ZNF280C – Zinc finger protein 280C, Homo sapiens (entries 1 to 172 of 344)

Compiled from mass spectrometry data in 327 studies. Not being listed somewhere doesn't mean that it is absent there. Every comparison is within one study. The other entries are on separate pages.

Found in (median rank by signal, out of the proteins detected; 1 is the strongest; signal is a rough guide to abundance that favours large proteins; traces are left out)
* LM2 cells  rank 1200 of 7400 (1 study)
* OV231 cells  rank 1600 of 7200 (1 study)
* T2 cells  rank 1300 of 4700 (1 study)
* iPSC-derived neuronal cells  rank 1700 of 7600 (1 study)
* D283 Med cells  rank 2200 of 9600 (1 study)
* BT-549 cells  rank 2000 of 7500 (1 study)
* testis  rank 1800 of 5700 (1 study)
* SEM cells  rank 2200 of 8100 (1 study)
* lymphoma cell lines  rank 2400 of 9100 (1 study)
* T-ALL cells  rank 2200 of 7500 (1 study)
* HaCaT cells (Homo sapiens with Human alphaherpesvirus 1)  rank 2100 of 6600 (1 study)
* iPSC-derived neural cells  rank 2400 of 8300 (1 study)
* RC-K8 cells  rank 2300 of 7800 (1 study)
* neural progenitor cells  rank 2300 of 7300 (3 studies, 1800 to 3700)
* stem cell-derived cerebral organoids  rank 2000 of 5600 (1 study)
* HK-2 cells (Homo sapiens with Severe acute respiratory syndrome coronavirus 2)  rank 1800 of 4300 (1 study)
* HEK293T cells (Homo sapiens with Severe acute respiratory syndrome coronavirus 2)  rank 2000 of 5200 (1 study)
* embryonic stem cells  rank 2400 of 7200 (5 studies, 1000 to 4600)
* SK-N-BE(2) cells  rank 2100 of 5600 (1 study)
* MDA-MB-231-LM2 cells  rank 2100 of 5600 (1 study)
* Flp-In T-REx 293 cells  rank 2600 of 8300 (1 study)
* RKO cells  rank 2400 of 7000 (5 studies, 2100 to 3900)
* K029A cells  rank 2400 of 6600 (1 study)
* SK-N-BE(2) cells (Homo sapiens with Human alphaherpesvirus 3)  rank 2200 of 5600 (1 study)
* OCI cells  rank 1600 of 2900 (1 study)
* OCI-Ly1 cells  rank 2700 of 7900 (1 study)
* HFFF-TERT fibroblasts (Homo sapiens with Human betaherpesvirus 5)  rank 2700 of 7800 (1 study)
* KYSE-270 cells  rank 2800 of 8300 (1 study)
* embryoid bodies  rank 2700 of 7200 (1 study)
* ovarian clear cell carcinoma cells  rank 2500 of 6100 (1 study)
* 293T cells  rank 2800 of 7600 (1 study)
* OVCAR-3 cells  rank 3000 of 8700 (2 studies, 1700 to 4300)
* 293T cells (Homo sapiens with Severe acute respiratory syndrome coronavirus 2)  rank 2800 of 7600 (1 study)
* PEO1 cells  rank 2600 of 6300 (1 study)
* iPSC-derived cardiac cells  rank 2800 of 6800 (1 study)
* CD4+ T cells  rank 3000 of 7700 (1 study)
* A673 cells  rank 2700 of 6300 (1 study)
* Patu-T cells  rank 1800 of 2800 (1 study)
* HEK293T cells  rank 2600 of 5700 (27 studies, middle half 2000 to 3300)
* pancreatic cancer cells  rank 2700 of 6300 (3 studies, 2100 to 3500)
* Huh7 cells (Homo sapiens with Severe acute respiratory syndrome coronavirus 2)  rank 3100 of 7600 (1 study)
* SUM159PT cells  rank 2900 of 6400 (3 studies, 1900 to 5000)
* MEL202 R625G-DEG cells  rank 3200 of 7900 (1 study)
* NALM-6 cells  rank 3300 of 8100 (1 study)
* SW480 cells  rank 3300 of 7900 (5 studies, 2900 to 5600)
* GP2d cells  rank 3000 of 6700 (1 study)
* BT-20 cells  rank 3300 of 8100 (1 study)
* A549 cells (Homo sapiens with Influenza A virus)  rank 3500 of 8800 (2 studies, 1800 to 5200)
* A549 cells (Homo sapiens with Human adenovirus C serotype 5)  rank 2800 of 5600 (1 study)
* OVCAR-8 cells  rank 3100 of 6600 (1 study)
* UM-UC-3 cells  rank 2700 of 5200 (1 study)
* 2-cell embryo  rank 3000 of 6100 (1 study)
* OV81.2 cells  rank 3300 of 7200 (1 study)
* JeKo-1 cells  rank 2900 of 5500 (1 study)
* KBM-7 cells  rank 3400 of 7500 (1 study)
* HAP1 cells  rank 3300 of 7100 (10 studies, middle half 2600 to 3800)
* foreskin fibroblasts  rank 3700 of 9000 (1 study)
* U937 cells  rank 3100 of 6100 (4 studies, 2100 to 3900)
* HL-60 cells  rank 2900 of 5500 (2 studies, 2300 to 3500)
* PLB-985 cells  rank 3000 of 5900 (1 study)
* T-REx-293 cells  rank 3700 of 8900 (1 study)
* SH-SY5Y cells  rank 3500 of 7500 (11 studies, middle half 2900 to 4000)
* Ishikawa cells  rank 3300 of 6800 (1 study)
* HT-29 cells  rank 3500 of 7500 (3 studies, 3400 to 5100)
* CD34+ hematopoietic stem/progenitor cells  rank 3400 of 7000 (1 study)
* cancer cell lines  rank 3500 of 7300 (1 study)
* germinal vesicle oocytes  rank 3200 of 6000 (1 study)
* A549 cells  rank 3400 of 6900 (11 studies, middle half 3200 to 4700)
* HT-1080 cells  rank 3800 of 8500 (2 studies, 3300 to 4200)
* telencephalic organoids  rank 3200 of 5900 (1 study)
* HCCLM3 cells  rank 3200 of 5800 (1 study)
* MIA PaCa-2 cells  rank 3300 of 6500 (6 studies, 2600 to 4000)
* TIG-3 cells  rank 3400 of 6700 (1 study)
* RS4;11 cells  rank 3200 of 5800 (1 study)
* LNCaP AI cells  rank 3400 of 6700 (1 study)
* K562 cells  rank 3600 of 7300 (4 studies, 2400 to 4700)
* KG-1 cells  rank 3300 of 6000 (1 study)
* T47D cells  rank 3100 of 5600 (1 study)
* HCT116 cells  rank 3500 of 6700 (16 studies, middle half 2800 to 3800)
* HEK293 cells  rank 3600 of 7100 (20 studies, middle half 3100 to 4300)
* SK-MEL-28 cells  rank 4500 of 11000 (1 study)
* mesenchymal stem cells  rank 3700 of 7200 (2 studies, 2900 to 4500)
* NCI-H929 cells  rank 4000 of 8500 (1 study)
* U2OS cells  rank 3900 of 8000 (3 studies, 3000 to 4600)
* HD-MB03 cells  rank 2900 of 4300 (2 studies, 2500 to 3300)
* SU.86.86 cells  rank 3900 of 7900 (1 study)
* Kasumi-1 cells  rank 3200 of 5200 (2 studies, 3100 to 3300)
* TEX cells  rank 3600 of 6800 (1 study)
* SW620 cells  rank 3800 of 7200 (2 studies, 3000 to 4500)
* A549-hACE2 cells (Homo sapiens with Severe acute respiratory syndrome coronavirus 2)  rank 3700 of 6700 (1 study)
* fibroblasts (Homo sapiens with Human betaherpesvirus 5)  rank 3700 of 6900 (1 study)
* MDA-MB-231 cells  rank 4400 of 9300 (5 studies, 1600 to 6500)
* induced neurons  rank 4000 of 7800 (2 studies, 3600 to 4500)
* SCaBER cells  rank 3400 of 5400 (1 study)
* DAOY cells  rank 3900 of 7000 (1 study)
* iPSC-derived cardiomyocytes  rank 4800 of 11000 (1 study)
* NB1 cells  rank 4200 of 8300 (2 studies, 3700 to 4800)
* prostate cancer cells  rank 4300 of 8400 (2 studies, 2900 to 5600)
* A549-hACE2 cells  rank 3800 of 6700 (1 study)
* EBC-1 cells  rank 3900 of 7100 (1 study)
* SK-N-SH cells (Homo sapiens with Severe acute respiratory syndrome coronavirus 2)  rank 3200 of 4600 (1 study)
* Huh7 cells  rank 4000 of 7400 (6 studies, 2800 to 6600)
* DLD-1 cells  rank 4400 of 8900 (3 studies, 2500 to 5500)
* T24 cells  rank 4100 of 7700 (2 studies, 3700 to 4600)
* MOLT-4 cells  rank 3400 of 5000 (1 study)
* PANC-1 cells  rank 4000 of 7200 (4 studies, 3100 to 4400)
* THP-1 macrophages (Homo sapiens with Vaccinia virus)  rank 4000 of 7200 (1 study)
* LS1034 cells  rank 4200 of 7900 (1 study)
* LS180 cells  rank 5000 of 11000 (1 study)
* SKOV3-IP1 cells  rank 3800 of 6300 (1 study)
* MCF7 cells  rank 4300 of 7900 (8 studies, middle half 3700 to 4800)
* U1 cells (Homo sapiens with Human immunodeficiency virus 1)  rank 3900 of 6400 (1 study)
* iPSC-derived astrocytes (Homo sapiens with JC polyomavirus)  rank 4300 of 7600 (1 study)
* Jurkat cells  rank 4000 of 6500 (7 studies, 3500 to 5100)
* colon cancer cells  rank 3900 of 6100 (1 study)
* THP-1 macrophages  rank 4200 of 7100 (1 study)
* fibroblasts  rank 4200 of 7200 (2 studies, 4100 to 4300)
* glioma stem cells  rank 4600 of 8500 (2 studies, 3700 to 5500)
* induced pluripotent stem cells  rank 4400 of 7900 (10 studies, middle half 4100 to 5000)
* BT-474 cells  rank 4400 of 7700 (2 studies, 3400 to 5300)
* A375 cells  rank 4800 of 9000 (1 study)
* MCF10A cells  rank 4400 of 7500 (2 studies, 2900 to 5800)
* Huh7 cells (Homo sapiens with MERS coronavirus)  rank 4200 of 6900 (1 study)
* cultured breast cell line  rank 4200 of 6900 (1 study)
* cerebral organoids  rank 4500 of 7500 (3 studies, 3100 to 5100)
* UT-7 cells  rank 3900 of 5900 (1 study)
* SK-BR-3 cells  rank 3800 of 5600 (1 study)
* peripheral blood leukemia cells  rank 3900 of 5600 (1 study)
* glioblastoma cells  rank 4400 of 7200 (1 study)
* PSN1 cells  rank 4900 of 8900 (1 study)
* giant cell tumor of bone cells  rank 4400 of 7000 (1 study)
* MelJuSo cells  rank 4300 of 6700 (1 study)
* A2780 cells  rank 4500 of 7300 (3 studies, 3100 to 5100)
* tumor  rank 4100 of 6200 (1 study)
* JJN-3 cells  rank 4800 of 8400 (1 study)
* KCNR cells  rank 4900 of 8700 (1 study)
* SIG-M5 cells  rank 4000 of 5800 (1 study)
* iPSC-derived microglia  rank 4300 of 6500 (1 study)
* NCI-H1975 cells  rank 4700 of 7900 (1 study)
* Mast97 cells  rank 5000 of 8700 (1 study)
* 22Rv1 cells  rank 4200 of 6100 (2 studies, 3300 to 5100)
* renal proximal tubular epithelial cells (Homo sapiens with BK polyomavirus)  rank 4700 of 7500 (1 study)
* colorectal cancer organoids  rank 4300 of 6400 (1 study)
* MAST109 cells  rank 5100 of 8700 (1 study)
* MDA-MB-468 cells  rank 4400 of 6700 (3 studies, 3400 to 5000)
* renal proximal tubular epithelial cells  rank 4700 of 7500 (1 study)
* gastric cancer cell lines  rank 4700 of 7500 (1 study)
* Ramos cells  rank 4500 of 6600 (1 study)
* fibroblasts (Homo sapiens with human cytomegalovirus)  rank 4500 of 6600 (1 study)
* hESC-derived organoids  rank 4700 of 7200 (1 study)
* 1321N1 cells  rank 5800 of 11000 (1 study)
* BE(2)-C cells  rank 4800 of 7400 (1 study)
* NCI-H1568 cells  rank 4700 of 7200 (1 study)
* cultured cancer cells  rank 5100 of 8300 (1 study)
* HMC3 cells  rank 5100 of 8200 (1 study)
* TT cells  rank 5100 of 8100 (1 study)
* N/TERT-1 keratinocytes  rank 4700 of 6900 (1 study)
* LPS141 cells  rank 5100 of 8200 (1 study)
* osteosarcoma cells  rank 4800 of 7100 (1 study)
* PC-3 cells  rank 4900 of 7500 (3 studies, 3400 to 5100)
* HFFF-TERT fibroblasts (Homo sapiens with human cytomegalovirus)  rank 4900 of 7300 (1 study)
* medulloblastoma  rank 5200 of 8200 (1 study)
* SW1990 cells  rank 4800 of 7000 (1 study)
* A-498 cells  rank 4900 of 7400 (1 study)
* trophectoderm-like cells  rank 5400 of 8600 (1 study)
* HepG2 cells  rank 5200 of 8000 (4 studies, 4600 to 5700)
* medulloblastoma tumor  rank 5300 of 8300 (1 study)
* NCI-H2030 cells  rank 5200 of 7900 (1 study)
* HaCaT cells  rank 5400 of 8400 (3 studies, 2100 to 5600)
* Flp-In 293 cells  rank 5200 of 7700 (1 study)
* MD55A3 cells  rank 5200 of 7700 (1 study)
* SNU-C5 cells (Homo sapiens with Escherichia coli)  rank 5700 of 9100 (1 study)